== PFK ATP-dependent 6-phosphofructokinase, Oryza sativa ==

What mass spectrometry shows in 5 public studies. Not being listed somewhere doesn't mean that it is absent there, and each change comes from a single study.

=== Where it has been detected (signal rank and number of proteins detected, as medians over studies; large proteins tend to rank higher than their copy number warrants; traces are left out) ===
- leaf: rank 1100 of 7500 (3 studies, 1100 to 1400)
- shoot (Oryza sativa with Rhizoctonia solani): rank 1400 of 4300 (1 study)
- shoot: rank 1400 of 4300 (1 study)
- seed: rank 2000 of 6000 (1 study)
- cultured cells: rank 1200 of 1900 (1 study)

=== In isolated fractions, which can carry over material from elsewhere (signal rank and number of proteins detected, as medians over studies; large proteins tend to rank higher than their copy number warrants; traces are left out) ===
- shoot, extracellular vesicles: rank 1100 of 3900 (1 study)

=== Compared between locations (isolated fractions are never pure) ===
- Oryza sativa | seed vs leaf | 2x lower (n=3)